Title: SM 18:1;O2/16:0

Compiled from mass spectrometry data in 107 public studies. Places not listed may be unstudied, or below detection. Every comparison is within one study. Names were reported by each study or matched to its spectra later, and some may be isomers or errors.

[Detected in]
  blood plasma (Homo sapiens): 14 studies
  liver (Mus musculus): 11 studies
  blood plasma (Mus musculus): 9 studies
  blood serum (Mus musculus): 7 studies
  blood serum (Homo sapiens): 5 studies
  brain (Mus musculus): 5 studies
  cerebral cortex (Mus musculus): 4 studies
  feces (Homo sapiens): 3 studies
  feces (Mus musculus): 3 studies
  hippocampus (Mus musculus): 3 studies
  A549 cells (Homo sapiens): 2 studies
  iPSC-derived microglia (Homo sapiens): 2 studies
  heart (Mus musculus): 2 studies
  ear skin (Mus musculus): 2 studies
  skeletal muscle (Mus musculus): 2 studies
  cecal contents (Mus musculus): 2 studies
  basal ganglia (Mus musculus): 2 studies
  cerebellum (Mus musculus): 2 studies
  hypothalamus (Mus musculus): 2 studies
  medulla (Mus musculus): 2 studies
  midbrain (Mus musculus): 2 studies
  olfactory bulb (Mus musculus): 2 studies
  pons (Mus musculus): 2 studies
  thalamus (Mus musculus): 2 studies
  spinal cord (Mus musculus): 2 studies
  cerebrum (Mus musculus): 2 studies
  right ventricle (Ovis aries): 2 studies
  larva (Danio rerio): 1 study
  subcutaneous adipose tissue (Homo sapiens): 1 study
  visceral adipose tissue (Homo sapiens): 1 study
  SKOV3IP1 cells (Homo sapiens): 1 study
  adipocytes (Homo sapiens): 1 study
  dried blood spots (Homo sapiens): 1 study
  liver (Homo sapiens): 1 study
  urine (Homo sapiens): 1 study
  dedifferentiated liposarcoma cells (Homo sapiens): 1 study
  dermal fibroblasts (Homo sapiens): 1 study
  Th17 cells (Homo sapiens): 1 study
  breast milk (Homo sapiens): 1 study
  melanoma xenograft tumor (Homo sapiens with Mus musculus): 1 study
  esophagus (Homo sapiens): 1 study
  Jurkat cells (Homo sapiens): 1 study
  activated T cell blasts (Homo sapiens): 1 study
  HOG cells (Homo sapiens): 1 study
  brain organoids (Homo sapiens): 1 study
  blood (Homo sapiens): 1 study
  A549 cells (Homo sapiens with Rickettsia parkeri): 1 study
  hippocampus (Homo sapiens): 1 study
  HCT116 spheroids (Homo sapiens): 1 study
  HT-29 spheroids (Homo sapiens): 1 study
  U2OS cells (Homo sapiens): 1 study
  MCF-7 cells (Homo sapiens): 1 study
  T-47D cells (Homo sapiens): 1 study
  T3M4 cells (Homo sapiens): 1 study
  temporal cortex (Brodmann area 38) (Homo sapiens): 1 study
  HEK293 cells (Homo sapiens): 1 study
  HT-1080 cells (Homo sapiens): 1 study
  adipocyte spheroids (Homo sapiens): 1 study
  glioblastoma stem cells (Homo sapiens): 1 study
  microglia (Homo sapiens): 1 study
  brain (Mesocricetus auratus): 1 study
  C2C12 cells (Mus musculus): 1 study
  adrenal gland (Mus musculus): 1 study
  brown adipose tissue (Mus musculus): 1 study
  eye (Mus musculus): 1 study
  kidney (Mus musculus): 1 study
  small intestine (Mus musculus): 1 study
  testis (Mus musculus): 1 study
  white adipose tissue (Mus musculus): 1 study
  epididymal adipose tissue (Mus musculus): 1 study
  RAW264.7 cells (Mus musculus): 1 study
  bone marrow-derived macrophages (Mus musculus): 1 study
  liver tumor (Mus musculus): 1 study
  cortical neurons (Mus musculus): 1 study
  isocortex (Mus musculus): 1 study
  blood serum (Mus musculus with Toxoplasma gondii): 1 study
  lung (Mus musculus): 1 study
  lung (Mus musculus with Mycobacterium tuberculosis): 1 study
  inguinal adipose tissue (Mus musculus): 1 study
  perigonadal adipose tissue (Mus musculus): 1 study
  heart ventricle (Mus musculus): 1 study
  mPDAC1 cells (Mus musculus): 1 study
  pancreatic cancer cells (Mus musculus): 1 study
  extensor digitorum longus muscle (Mus musculus): 1 study
  soleus muscle (Mus musculus): 1 study
  CD4+ T cells (Mus musculus): 1 study
  portal vein plasma (Mus musculus): 1 study
  microglia (Mus musculus): 1 study
  CD8+ T cells (Mus musculus): 1 study
  cortex (Mus musculus): 1 study
  white adipose tissue (Myotis lucifugus): 1 study
  blood plasma (Rattus norvegicus): 1 study
  liver (Rattus norvegicus): 1 study
  optic chiasm (Xenopus laevis): 1 study
  optic tectum (Xenopus laevis): 1 study
  feces (microbial community with Homo sapiens): 1 study

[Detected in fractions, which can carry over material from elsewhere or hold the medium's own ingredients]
  corpus luteum, lipid droplets (Bos taurus): 1 study
  culture medium (Homo sapiens): 1 study
  skeletal muscle, mitochondria (Homo sapiens): 1 study
  SH-SY5Y cells, endolysosomes (Homo sapiens): 1 study
  U2OS cells, mitochondria (Homo sapiens): 1 study
  U2OS cells, SMA-solubilized mitochondrial membranes (Homo sapiens): 1 study
  frontal cortex, extracellular vesicles (Homo sapiens): 1 study
  RAW264.7 cells, dense microsomes (Mus musculus): 1 study
  RAW264.7 cells, mitochondria (Mus musculus): 1 study
  RAW264.7 cells, nucleus (Mus musculus): 1 study
  RAW264.7 cells, plasma membrane (Mus musculus): 1 study
  heart, mitochondria (Mus musculus): 1 study
  kidney cortex, mitochondria (Rattus norvegicus): 1 study

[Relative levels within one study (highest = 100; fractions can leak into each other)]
  Mus musculus: cerebellum 100, medulla 79, hypothalamus 69, olfactory bulb 65, down to cerebral cortex 42

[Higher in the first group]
  pansteatitis vs healthy, in males, in adipose tissue of wild-caught male Mozambique tilapia from Loskop Dam: 18x (n=9)
  long-chain triglyceride ketogenic diet vs control diet, in plasma of mice bearing A375 human melanoma xenografts: 1.8x (n=11)
  LCT-MCT ketogenic diet vs control diet, in plasma of mice bearing A375 human melanoma xenografts: 1.8x (n=10)
  long-chain triglyceride ketogenic diet vs control diet, in plasma of mice bearing WM3000 human melanoma xenografts: 2.1x (n=12)
  LCT-MCT ketogenic diet vs control diet, in plasma of mice bearing WM3000 human melanoma xenografts: 2x (n=12); this study has 4 more such comparisons
  early localized Lyme disease vs healthy controls, in serum from people: 1.5x (n=153)
  TgLC vs TgL mice after tamoxifen, both fasted, in serum of adult mice: 1.9x (n=4)
  acetylated LDL preload vs untreated, in bone marrow-derived macrophages from male C57BL/6J mice: 1.5x (n=4)
  TLR2 ligand (48 h) vs untreated, in bone marrow-derived macrophages from male C57BL/6J mice: 1.8x (n=4)
  TLR7 ligand (48 h) vs untreated, in bone marrow-derived macrophages from male C57BL/6J mice: 1.8x (n=4)
  TLR9 ligand (48 h) vs untreated, in bone marrow-derived macrophages from male C57BL/6J mice: 1.9x (n=4)
  TLR7 ligand (24 h) vs untreated, in bone marrow-derived macrophages differentiated in culture from C57BL/6J mice: 1.5x (n=4)
  TLR2 ligand (48 h) vs untreated, wild type, in bone marrow-derived macrophages from C57BL/6J mice: 1.5x (n=4)
  TLR3 ligand (48 h) vs untreated, TRIF knockout, in bone marrow-derived macrophages from C57BL/6J mice: 1.8x (n=4)
  TLR2 ligand (48 h) vs untreated, in bone marrow-derived macrophages from C57BL/6J mice: 1.6x (n=4)
  TLR7 ligand (48 h) vs untreated, in bone marrow-derived macrophages from C57BL/6J mice: 1.5x (n=4)
  interferon-gamma vs untreated, in IFNAR knockout cells, in bone marrow-derived macrophages from C57BL/6J mice, IFNAR knockout: 1.6x (n=4)
  G6pd knockout vs G6pd control, in activated splenic naive CD8+ T cells from male C57BL/6J mice, cultured with anti-CD3, anti-CD28 and IL-2 for 24 h: 3x (n=3)
  vancomycin vs placebo, both on high-fat diet, in cecal contents of C57BL/6J mice: 2.2x (n=4)
  aged (112 weeks) vs young (8 weeks), in cerebral cortex of male C57BL/6J mice: 1.6x (n=5)
  colorectal cancer vs healthy controls, in human feces: 2.2x (n=30)
  high-cellulose purified diet vs low-fiber purified diet, both with anti-PD-1, in feces of female C57BL/6J mice bearing subcutaneous tumors: 2.4x (n=6)
  transverse aortic constriction vs sham, in Pla2g6 wild-type mice, in hearts of adult male C57BL/6J mice: 1.6x (n=4)
  dilated cardiomyopathy vs non-transgenic, both on standard chow, in ventricles of 26-week-old female mice: 1.7x (n=8)
  dilated cardiomyopathy vs non-transgenic, both on standard chow, in ventricles of 26-week-old male mice: 1.8x (n=7)
  alkylglycerol diet vs standard chow, in non-transgenic mice, in ventricles of 26-week-old male mice: 1.6x (n=7)
  chronic 10% CCl4 vs olive oil control, in liver of adult male mice: 1.5x (n=6)
  12 weeks after Mycobacterium tuberculosis infection vs uninfected, in lung of adult female BALB/c mice: 1.6x (n=5)
  lipid-depleted vs lipid-replete serum, in RPMI, in KrasG12D; Trp53-null mouse pancreatic ductal adenocarcinoma cells (mPDAC1) cultured in RPMI-1640: 1.7x (n=3)
  lipid-depleted vs lipid-replete serum, in TIFM, in KrasG12D; Trp53-null mouse pancreatic ductal adenocarcinoma cells (mPDAC1) cultured in TIFM: 2.3x (n=3)
  Cre-positive (Myrf loss) vs Cre-negative, 12 weeks after tamoxifen, in spinal cord of Plp1-iCKO-Myrf mice: 1.7x (n=5)
  Cre-positive (Myrf loss) vs Cre-negative, 18 weeks after tamoxifen, in spinal cord of Plp1-iCKO-Myrf mice: 1.6x (n=8)
  Cre-positive (Myrf loss) vs Cre-negative, 24 weeks after tamoxifen, in spinal cord of Plp1-iCKO-Myrf mice: 1.9x (n=3)

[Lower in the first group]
  alkylglycerol diet vs standard chow, in dilated cardiomyopathy, in blood plasma of 26-week-old female mice: 1.5x (n=7)
  alkylglycerol diet vs standard chow, in non-transgenic mice, in blood plasma of 26-week-old female mice: 2.1x (n=11)
  PTEN and TP53 knockout vs wild type, both 4 months old, in human iPSC-derived brain organoids: 3.2x (n=5)
  PTEN, TP53, CDKN2A and CDKN2B knockout vs wild type, both 4 months old, in human iPSC-derived brain organoids: 2.5x (n=5)
  3 months after delivery vs at delivery, in breast milk of lactating women: 1.7x (n=44)
  Th17 conditions vs no added cytokines, wild type, in in vitro differentiated CD4+ T cells from wild-type C57BL/6 mice: 1.7x (n=3)
  vegan diet vs omnivore diet, in stool of healthy adult volunteers: 2.2x (n=8)
  grain-based chow vs low-fiber purified diet, both with anti-PD-1, in feces of female C57BL/6J mice bearing subcutaneous tumors: 8.3x (n=6)
  Altered Schaedler flora colonization vs germ-free, in feces of adult male C57BL/6 mice: 2.3x (n=6)
  CMPD1 (25 µM, 14 days) persister cells vs untreated parent cells, in human RKI1 patient-derived glioblastoma stem cells: 17x (n=3)
  C26-LIF KO tumor-bearing vs C26 tumor-bearing, both fed, in liver of Balb/c mice: 1.7x (n=6)

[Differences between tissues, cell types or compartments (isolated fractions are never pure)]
  cerebellum vs cerebral cortex, in brain regions of 92-week-old wild-type C57BL/6N mice: 1.8x higher (n=16)
  hippocampus vs cerebral cortex, in brain regions of 92-week-old wild-type C57BL/6N mice: 1.5x higher (n=16)